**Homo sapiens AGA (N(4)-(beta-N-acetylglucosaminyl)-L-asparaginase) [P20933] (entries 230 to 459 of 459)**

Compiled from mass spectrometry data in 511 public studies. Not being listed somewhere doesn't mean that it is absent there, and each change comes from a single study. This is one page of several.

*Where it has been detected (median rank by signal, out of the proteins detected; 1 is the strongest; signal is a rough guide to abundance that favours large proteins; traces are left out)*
• Huh7 xenograft tumor (Homo sapiens with Mus musculus) | #2800 of 4400 (1 study)
• femoral artery | #2500 of 3600 (1 study)
• peripheral blood mononuclear cells | #3200 of 5700 (4 studies, 1300 to 3900)
• luminal progenitor cells | #3200 of 5800 (1 study)
• cortical organoids | #3000 of 4800 (1 study)
• OECM-1 cells | #3500 of 6700 (1 study)
• 22Rv1 cells | #3000 of 4900 (3 studies, 1500 to 4100)
• PL-21 cells | #3300 of 5700 (1 study)
• cervical squamous cell carcinoma cells | #3400 of 6300 (1 study)
• OCI-AML2 cells | #3100 of 5200 (2 studies, 2300 to 3900)
• brain endothelial cells | #4000 of 8500 (1 study)
• U2OS cells | #3800 of 7800 (6 studies, 2800 to 4900)
• Kasumi-1 cells | #2900 of 4300 (2 studies, 2800 to 2900)
• metastatic pancreatic ductal adenocarcinoma tumor | #3600 of 7000 (1 study)
• breast | #3400 of 5900 (3 studies, 380 to 3400)
• intestinal organoid monolayers (Homo sapiens with microbial community) | #3500 of 6300 (1 study)
• MOLT-4 cells | #3100 of 5000 (1 study)
• Huh7 cells | #3800 of 7600 (7 studies, 1900 to 5500)
• granulosa cells | #3400 of 5700 (1 study)
• cultured adipocytes | #3400 of 6000 (1 study)
• skull bone marrow | #2900 of 4300 (1 study)
• blastocyst | #3400 of 5800 (1 study)
• AC16 cells (Homo sapiens with Severe acute respiratory syndrome coronavirus 2) | #3000 of 4400 (1 study)
• medulloblastoma tumor | #4200 of 8300 (1 study)
• renal proximal tubular epithelial cells | #4000 of 7500 (1 study)
• glioblastoma cells | #3900 of 7200 (3 studies, 950 to 6500)
• SNU-387 cells | #3700 of 6300 (2 studies, 3300 to 4100)
• renal proximal tubular epithelial cells (Homo sapiens with BK polyomavirus) | #4000 of 7500 (1 study)
• gastric cancer cell lines | #4000 of 7500 (1 study)
• perirhinal cortex | #3300 of 4900 (1 study)
• LGG275 astrocytoma cells | #3400 of 5300 (1 study)
• HCT116 cells | #4300 of 8300 (3 studies, 4100 to 5300)
• PC-3 cells | #3900 of 6900 (3 studies, 3800 to 5800)
• brain microvascular endothelial cells | #3800 of 6300 (2 studies, 2600 to 4900)
• MM6 cells | #3700 of 5900 (1 study)
• SH-SY5Y cells | #4500 of 8900 (4 studies, 3900 to 6000)
• K029A cells | #3900 of 6600 (1 study)
• Huh7 cells (Homo sapiens with Severe acute respiratory syndrome coronavirus 2) | #4200 of 7600 (1 study)
• Hep3B2.1-7 cells | #3900 of 6600 (1 study)
• KG-1 cells | #3800 of 6000 (1 study)
• glioma stem cells | #4500 of 8500 (2 studies, 3300 to 5600)
• MOLM-13 cells | #4200 of 7600 (2 studies, 3200 to 5300)
• SK-MEL-2 cells | #3900 of 6600 (1 study)
• induced pluripotent stem cells | #4300 of 7900 (5 studies, 1700 to 4500)
• HFFF-TERT fibroblasts (Homo sapiens with Human betaherpesvirus 5) | #3900 of 6200 (1 study)
• A549 cells | #4200 of 7500 (9 studies, middle half 3000 to 5200)
• SKM-1 cells | #3800 of 6000 (1 study)
• embryonic stem cells | #4200 of 7200 (3 studies, 3300 to 5900)
• hESC-derived organoids | #4200 of 7200 (1 study)
• SaOS-2 cells | #4100 of 7000 (1 study)
• 293T cells (Homo sapiens with Severe acute respiratory syndrome coronavirus 2) | #4300 of 7600 (1 study)
• MDA-MB-468 cells | #5200 of 11000 (1 study)
• iPSC-derived neuronal cells | #4400 of 7600 (1 study)
• hepatocytes | #3600 of 5200 (1 study)
• 293T cells | #4400 of 7600 (1 study)
• T-REx-293 cells | #4700 of 8900 (1 study)
• NCI-H2030 cells | #3800 of 5600 (2 studies, 3200 to 4400)
• DAOY cells | #4300 of 7000 (1 study)
• CA1 region of hippocampus | #3700 of 5300 (1 study)
• NCI-H660 cells | #5000 of 9500 (1 study)
• K562 cells | #4200 of 6600 (6 studies, 2600 to 4900)
• medulloblastoma | #4500 of 7700 (2 studies, 4100 to 4900)
• NCI-H929 cells | #4700 of 8500 (1 study)
• A549-hACE2 cells | #4200 of 6700 (1 study)
• A549-hACE2 cells (Homo sapiens with Severe acute respiratory syndrome coronavirus 2) | #4200 of 6700 (1 study)
• MDA-MB-231 cells | #4800 of 8500 (4 studies, 3800 to 6100)
• RS4;11 cells | #4000 of 5800 (1 study)
• OCI-Ly1 cells | #4600 of 7900 (1 study)
• SK-N-BE(2) cells | #4300 of 6800 (2 studies, 3400 to 5200)
• Huh7 cells (Homo sapiens with SARS coronavirus) | #4200 of 6500 (1 study)
• A375R cells | #3900 of 5600 (1 study)
• 2-cell embryo | #4100 of 6100 (1 study)
• colorectal tumor | #4700 of 8000 (2 studies, 2900 to 6600)
• CD8+ CAR-T cells | #4200 of 6400 (1 study)
• BE(2)-C cells | #4600 of 7400 (1 study)
• proximal tubular epithelial cells | #4300 of 6400 (1 study)
• OCI-AML5 cells | #4100 of 5900 (1 study)
• Calu-3 cells (Homo sapiens with Severe acute respiratory syndrome coronavirus 2) | #4700 of 7400 (3 studies, 2300 to 4900)
• iPSC-derived midbrain progenitor cells | #4500 of 6700 (1 study)
• A673 cells | #4400 of 6300 (1 study)
• HT-29 cells | #5300 of 9400 (2 studies, 4400 to 6300)
• MEL202 R625G-DEG cells | #4900 of 7900 (1 study)
• mammary xenograft tumor (Homo sapiens with Mus musculus) | #5100 of 8300 (1 study)
• cancer-associated fibroblasts | #4400 of 6400 (1 study)
• colon organoids | #4900 of 7500 (1 study)
• WM239A cells | #4800 of 7100 (1 study)
• neural stem cells | #5200 of 8400 (2 studies, 3800 to 6600)
• hTERT RPE-1 cells | #4800 of 7100 (1 study)
• mesangial cells | #4700 of 6800 (1 study)
• Caco-2 cells (Homo sapiens with Severe acute respiratory syndrome coronavirus 2) | #4900 of 7400 (1 study)
• Caco-2 cells | #4900 of 7400 (1 study)
• induced neurons | #5400 of 8700 (2 studies, 5100 to 5700)
• 1321N1 cells | #6200 of 11000 (1 study)
• OPM-2 cells | #5400 of 8100 (1 study)
• Flp-In T-REx 293 cells | #5500 of 8300 (1 study)
• A549 cells (Homo sapiens with Influenza A virus) | #5700 of 8800 (2 studies, 5500 to 5900)
• KYSE-270 cells | #5600 of 8300 (1 study)
• PSN1 cells | #6000 of 8900 (1 study)
• LS180 cells | #7600 of 11000 (1 study)

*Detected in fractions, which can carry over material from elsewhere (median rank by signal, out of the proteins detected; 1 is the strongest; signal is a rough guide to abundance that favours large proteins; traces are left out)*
• A549 cells, late endosomes (Homo sapiens with Influenza A virus) | #140 of 7200 (1 study)
• K562 cells, lysosomes | #250 of 3700 (1 study)
• wastewater, soluble fraction (Homo sapiens with Sus scrofa with Gallus gallus with Bos taurus with Rattus norvegicus with Mus musculus) | #110 of 620 (1 study)
• HEK293T cells, lysosomes | #330 of 2700 (1 study)
• A549 cells, early endosomes (Homo sapiens with Influenza A virus) | #550 of 7400 (1 study)
• AsPC-1 cells, culture medium | #320 of 1300 (1 study)
• engineered vascular tissue, soluble extract | #830 of 8100 (1 study)
• blood plasma, depleted of abundant proteins | #520 of 2300 (2 studies, 400 to 640)
• COLO 205 cells, culture medium | #520 of 2200 (1 study)
• THP-1 cells, culture medium | #510 of 2000 (1 study)
• Caco-2 cells, culture medium | #560 of 2200 (1 study)
• MDA-MB-231 cells, culture medium | #720 of 3000 (1 study)
• K562 cells, lysosomal insoluble fraction | #840 of 3600 (1 study)
• K562 cells, mitochondria insoluble fraction | #730 of 2700 (1 study)
• nasal epithelial cells, mucus | #1100 of 4000 (1 study)
• SW480 cells, culture medium | #1200 of 5100 (1 study)

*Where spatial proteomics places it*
• lysosome | MRC-5 cells, fibroblasts, liver, HEK293 cells, SGBS adipocytes, SGBS preadipocytes, A549 cells

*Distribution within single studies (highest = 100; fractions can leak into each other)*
• biliary tract cancer cell lines 100, bone cancer cell lines 95, central nervous system cancer cell lines 71, skin cancer cell lines 63, down to large intestine cancer cell lines 31
• LCC2 cells 100, HCC1937 cells 77, HCC1569 cells 75, HCC70 cells 73, down to BT-549 cells 43
• HCC1419 cells 100, T47D cells 77, HCC38 cells 52, MCF7 cells 51, down to CAL-51 cells 31
• SUM185PE cells 100, MDA-MB-453 cells 54, HCC2157 cells 52, HCC1937 cells 52, down to BT-549 cells 27
• Kupffer cells 100, liver sinusoidal endothelial cells 1
• MM1 cells 100, HL-60 cells 99, ML-2 cells 85, OCI-AML3 cells 75, down to ME-1 cells 13
• TALL-104 cells 100, COG-LL-394h cells 55, Kasumi-10 cells 53, TMD5 cells 49, down to Jurkat cells 8
• TT cells 100, KYSE-270 cells 23, SU.86.86 cells 16
• NCI-H1437 cells culture medium 100, NCI-H1975 cells culture medium 55, NCI-H23 cells culture medium 7
• pancreatic stellate cells 100, PANC-1 and stellate cell co-culture 32, PANC-1 cells 30
• NOMO-1 cells 100, MOLM-16 cells 30, K562 cells 23

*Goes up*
• human 1BR3-hTERT immortalized fibroblasts | 6 Gy irradiation (48 h) vs untreated, in PBRM1 knockout cells | 1.4× (n=2)
• human A375 melanoma cells | vemurafenib (24 h) vs untreated | 1.6× (n=3)
• surgically resected breast tissue from patients with triple-negative breast cancer | triple-negative breast tumor vs matched adjacent non-tumor tissue | 2.4× (n=9)
• cultured human cancer cells carrying mutant p53 R273H | p62 knockdown vs control shRNA | 1.7× (n=2)
• cultured human cells (FamB set) | Torin plus ATR inhibitor vs Torin alone | 1.6× (n=4)
• human neural stem cells differentiated in culture for 14 days vs human neural stem cells in culture | 14 days of differentiation (PBS) vs undifferentiated | 1.8× (n=3)
• human neocortex-derived neuroepithelial stem cell cultures | 30 days of differentiation vs undifferentiated stem cells | 11× (n=3)
• human neocortex-derived neuroepithelial stem cell cultures | 60 days of differentiation vs undifferentiated stem cells | 25× (n=3)
• human neocortex-derived neuroepithelial stem cell cultures | 90 days of differentiation vs undifferentiated stem cells | 19× (n=3)
• human neocortex-derived neuroepithelial stem cell cultures | 120 days of differentiation vs undifferentiated stem cells | 18× (n=2)
• human HCC827 lung adenocarcinoma cells | gefitinib-resistant HCC827/GR vs parental HCC827 | 17× (n=3)
• human HEK293 wild-type cells | hypoxia (1% O2, 1 week) vs normoxia (21% O2) | 1.8× (n=3)
• human HEK cells with inducible His-tagged SPG7 | doxycycline-induced SPG7 E409Q vs uninduced (DMSO) | 1.7× (n=5)
• human HEK293T cells | cPDS vs untreated | 1.6× (n=5)
• human HEK293T cells | cysteine-free vs cysteine-containing medium, LRRC58 siRNA | 1.8× (n=3)
• 3D spheroids of primary human hepatocytes | serum-free substitute vs fetal bovine serum at seeding, 1 week culture | quantified only in Serum-free week 1 (n=4)
• human HT29 colorectal cancer cells | PHD2 and GSTP1 double knockout vs control | 1.6× (n=3)
• proliferative early-passage human IMR90 lung fibroblasts | Inflachromene (5 days) vs untreated | 2.5× (n=3)
• human iPSC-derived NGN2-induced glutamatergic neurons | differentiation time point 10 vs time point 1 | 5.5× (n=2)
• H9 human embryonic stem cells differentiating into induced neurons by NGN2 induction | day 1 vs day 0 of neuronal differentiation | 2.6× (n=2)
• H9 human embryonic stem cells differentiating into induced neurons by NGN2 induction | day 2 vs day 0 of neuronal differentiation | 2.7× (n=2)
• H9 human embryonic stem cells differentiating into induced neurons by NGN2 induction | day 4 vs day 0 of neuronal differentiation | 3.3× (n=2)
• H9 human embryonic stem cells differentiating into induced neurons by NGN2 induction | day 6 vs day 0 of neuronal differentiation | 3.5× (n=2); this study has 3 more such comparisons
• human iPSC-derived cells carrying doxycycline-inducible NGN2, cultured feeder-free | day 7 of neuronal induction vs undifferentiated iPSCs | 1.5× (n=3)
• human induced pluripotent stem cells differentiated into keratinocytes in culture | day 17 of differentiation vs day 0 | 3.7× (n=5)
• human Ff-I01 iPSCs differentiated into hepatocyte-like cells in 2D culture | day 13 of differentiation vs day 0 iPSCs | 6.2× (n=3)
• human Ff-I01 iPSCs differentiated into hepatocyte-like cells in 2D culture | day 17 of differentiation vs day 0 iPSCs | 59× (n=2)
• human Ff-I01 iPSCs differentiated into hepatocyte-like cells in 2D culture | day 21 of differentiation vs day 0 iPSCs | 95× (n=3)
• lysosomes isolated by Lyso-IP from human K562 CRISPRi cells (total lysosomal extract) | MYLIP knockdown vs non-targeting control | 1.5× (n=3)
• human MCF7 breast cancer cells | STARD7 shRNA knockdown vs control shRNA | 2× (n=3)
• hSYN1::dTomato-positive cells FACS-sorted from telencephalic organoids grown from human H9 dual reporter stem cells | day 120 vs day 40 in hSYN1::dTomato+ neurons | 1.5× (n=3)
• human OCI-Ly8 diffuse large B cell lymphoma cells | DOT1L inhibitor plus EZH2 inhibitor vs DMSO | 1.5× (n=4)
• human OMM2.5 uveal melanoma cells expressing Cas9 with a doxycycline-inducible CDS2 sgRNA | doxycycline-induced CDS2 knockout vs DMSO vehicle | 1.6× (n=3)
• human pancreatic ductal adenocarcinoma cells | sotorasib (5 days) vs DMSO | 2.1× (n=3)
• pancreatic cells differentiated in vitro from human embryonic stem cell line HUES8 | day 59 duct-like organoids vs day 13 pancreatic progenitors | 1.7× (n=3)
• human PC3 prostate cancer cells vs human RWPE-1 benign prostate epithelial cells | PC3 prostate cancer cells vs benign RWPE-1 cells, both in MEM | 1.7× (n=3)
• in vitro differentiated human SGBS adipocytes | 10 µM TBBPA vs DMSO (8 days) | 2.7× (n=4)
• in vitro differentiated human SGBS adipocytes | 10 µM TCBPA vs DMSO (8 days) | 1.9× (n=4)
• human SH-SY5Y neuroblastoma cells | differentiated vs undifferentiated, wild type | 2.1× (n=3)
• human SH-SY5Y neuroblastoma cells | FT671 vs DMSO, undifferentiated | 2.6× (n=3)
• human SK-ES-1 Ewing sarcoma cells with doxycycline-inducible EWSR1-FLI1 shRNA | doxycycline-induced EWSR1-FLI1 knockdown vs untreated | 1.8× (n=3)
• skin tape strips from adults with moderate-to-severe atopic dermatitis, abrocitinib arm | abrocitinib 4 weeks vs before treatment, lesional skin | 4.3× (n=11)
• human pluripotent stem cells differentiating into cerebral organoids | 8 days vs 0 min of differentiation | 1.6× (n=4)
• human THP-1 cells | Semliki Forest virus infection vs mock | 2.6× (n=4)
• tissue-engineered human veins | reconditioning with whole blood vs decellularized | 1.6× (n=15)

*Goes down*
• human A549 cells | influenza A virus infection (18 h) vs mock | 3.6× (n=3)
• human A549-ACE2 cells | DZNep vs vehicle, mock-infected | quantified only in mock vehicle (n=4)
• primary B cells isolated from human peripheral blood and cultured | EBV infection (2 days) vs uninfected | 1.5× (n=3)
• primary B cells isolated from human peripheral blood and cultured | EBV infection (4 days) vs uninfected | 2.4× (n=3)
• primary B cells isolated from human peripheral blood and cultured | EBV infection (7 days) vs uninfected | 2× (n=3)
• primary B cells isolated from human peripheral blood and cultured | EBV infection (14 days) vs uninfected | 1.5× (n=3)
• human bone marrow-derived mesenchymal stromal cells expanded in culture | adipogenic differentiation (14 days) vs undifferentiated | 4× (n=5)
• human C3A hepatocellular carcinoma cells | 3D culture vs 2D culture | 1.6× (n=3)
• human Calu-3 lung adenocarcinoma cells | alpha variant SARS-CoV-2 (7 days) vs not infected | 1.4× (n=3)
• cerebrospinal fluid from human patients | subarachnoid hemorrhage vs control | 1.4× (n=4)
• primary human coronary artery endothelial cells cultured for 7 days | 1% O2 vs 20% O2 for 7 days | 1.5× (n=5)
• normal human dermal fibroblasts cultured in vitro | conversion into adipocyte-like cells vs non-converted fibroblasts | 3.9× (n=6)
• microdissected parenchymal regions of pancreas from pancreatic ductal adenocarcinoma patients | neoplastic parenchyma vs histologically healthy acinar parenchyma | 1.8× (n=9)
• human HCT116 colorectal cancer cells | BRG1 knockout after 8 months vs early time point | 1.8× (n=2)
• human HEK293T cells | NDUFB10 knockout vs wild type | 1.6× (n=3)
• human HEK293T cells | ATP5PD knockout vs wild type | 1.8× (n=3)
• human HEK293T cells | MG132 vs DMSO in cysteine-free medium | 2.1× (n=4)
• lysosomes purified from human HEK293T cells | LYSET knockout vs wild type | 19× (n=3)
• hepatic progenitor cells (day 9 of differentiation) derived from human embryonic stem cells | HNF4A SUMO consensus motif mutant (K365R, D367A) vs wild type, at day 9 | 1.7× (n=4)
• human HFFF-TERT fibroblasts | vaccinia virus 18 h vs 18 h mock | 1.4× (n=3)
• human Huh7 hepatoma cells | MERS-CoV infection (24 h) vs mock | 1.3× (n=3)
• human induced pluripotent stem cells 201B7 vs human dermal fibroblasts HDF1388 in culture | iPSC 201B7 vs parental dermal fibroblasts | 4.1× (n=3)
• laser-microdissected inner epidermis (excluding stratum corneum) of human skin biopsies | lesional psoriasis skin vs healthy control skin | 1.6× (n=8)
• human induced pluripotent stem cells differentiated into keratinocytes in culture | passage 0 vs day 17 of differentiation | 1.8× (n=5)
• human K029A melanoma cells | chronic BRAF-inhibitor resistant vs parental, both DMSO-treated | 1.5× (n=3)
• lysosomes isolated by Lyso-IP from human K562 CRISPRi cells (total lysosomal extract) | ATP6V1E1 knockdown vs non-targeting control | 4.5× (n=3)
• human LNCaP cells grown in charcoal-stripped serum medium | 10 nM R1881 vs ethanol vehicle | 1.9× (n=3)
• early-stage non-small cell lung cancer tumours | squamous cell carcinoma vs adenocarcinoma | 1.5× (n=32)
• early-stage non-small cell lung cancer tumours | large cell carcinoma vs adenocarcinoma | 1.3× (n=22)
• IL-2 expanded human MAIT cells isolated from blood and cultured | stimulation (anti-CD3/CD28, IL-12, IL-18, 18 h) vs IL-2 only | 1.5× (n=4)
• human MCF7 breast cancer cells | long-term estrogen deprivation vs parental regular medium | 1.8× (n=3)
• serum-free culture medium of human MDA-MB-231 breast cancer cells | palbociclib (7 days) vs DMSO | 1.5× (n=3)
• human MDA-MB-231 breast cancer cells | WEHI-092 (10 µM, 24 h) vs DMSO | 2.7× (n=5)
• human MDA-MB-231 breast cancer cells | WEHI-092 (24 h) vs DMSO | 2.7× (n=5)
• human MDA-MB-435 cells | CPYPP (10 µM, 24 h) vs untreated | 1.7× (n=2)
• human PSN1 pancreatic cancer cells | JNJ-64619178 plus indisulam (96 h) vs DMSO | 7.2× (n=8)
• human induced pluripotent stem cell-derived retinal pigment epithelium monolayers | 48 h after enzymatic dissociation vs undissociated monolayer | 1.8× (n=3)
• intact dorsal forebrain-enriched telencephalic organoids grown from human H9 embryonic stem cells | day 60 vs day 40 | 1.5× (n=3)
• culture supernatant of human THP-1 cells | TNF plus cycloheximide (4 h) vs before treatment | 1.5× (n=4)
• culture supernatant of human THP-1 cells | TNF plus cycloheximide (24 h) vs before treatment | 2.1× (n=4)
• human U-2 OS osteosarcoma cells | CPSF6 knockdown vs non-silencing control, both at 37 °C | quantified only in control 37 °C (n=4)
• human U-2 OS osteosarcoma cells | CPSF6 knockdown vs non-silencing control, both at 32 °C | quantified only in control 32 °C (n=4)
• human U-2 OS osteosarcoma cells | CPSF6 knockdown vs non-silencing control, both at 39 °C | quantified only in control 39 °C (n=4)
• urine of adult people | CKD stage 5 vs CKD stage 1 | 2.7× (n=9)
• human WERI-RB1 retinoblastoma cells | etoposide-resistant WERI-ETOR vs parental WERI-RB1 | 2× (n=5)

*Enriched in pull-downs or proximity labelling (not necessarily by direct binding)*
• lysosome immunoprecipitations from human 293T cells expressing tagged TMEM192 | TMEM192-3xHA vs TMEM192-2xFLAG IP, in parental cells | quantified only in PAR HA LysoIP (n=4)
• lysosome immunoprecipitations from human 293T cells expressing tagged TMEM192 | TMEM192-3xHA vs TMEM192-2xFLAG IP, in TECPR2 mutant cells | quantified only in MUT HA LysoIP (n=4)
• probe-labelled protein enrichments from human HEK293T cells | proN6pA probe (100 µM) vs DMSO | quantified only in proN6pA 100 µM (n=4)
• primary high-grade serous ovarian cancer cells derived from patient ascites and cultured ex vivo | 3D spheres enriched for cancer stem cells vs adherent 2D culture | 3.8× (n=10)

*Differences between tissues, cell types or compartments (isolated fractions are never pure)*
• Homo sapiens A549 cells | late vs early endosomes, infected without amphotericin B | 5.6× higher (n=3)
• Homo sapiens CD4+ T cells | nucleus vs cytosol, resting cells | 3× lower (n=3)
• Homo sapiens CD4+ T cells | membrane/organelle fraction vs cytosol, resting cells | 2.1× lower (n=3)
• Homo sapiens cerebrospinal fluid | extracellular vesicles vs input CSF | quantified only in input CSF (n=2, technical repeats)
• conditioned medium of human DiFi colorectal cancer cells | supermeres vs extracellular vesicle pellet, 3D culture | 8.3× higher (n=3)
• laser-capture microdissected formalin-fixed lung tissue from humans | fibroblastic foci vs IPF alveoli | 9× lower (n=12)
• Homo sapiens | HepG2 cells vs PH5CH hepatocytes | 3.3× higher (n=3)
• Homo sapiens | low-density vs normal-density neutrophils, both from G-CSF-treated donors | 6.2× lower (n=6)
• Homo sapiens | islets vs exocrine tissue, non-pregnant | 1.5× lower (n=6)